## Putative tonB-dependent receptor (GDI1338) in Gluconacetobacter diazotrophicus [A9HEU6]

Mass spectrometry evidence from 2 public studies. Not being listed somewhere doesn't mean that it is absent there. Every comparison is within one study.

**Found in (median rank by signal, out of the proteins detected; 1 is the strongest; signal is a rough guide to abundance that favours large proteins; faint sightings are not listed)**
cultured cells	no. 17 of 690 (1 study)

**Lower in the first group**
2.5 mM CoCl2 vs untreated [Gluconacetobacter diazotrophicus PAL5 cells grown to exponential phase]: 2.3-fold (n=3)
3.5 mM zinc chloride (12 h) vs untreated [Gluconacetobacter diazotrophicus PAL5 cell cultures]: 3-fold (n=3)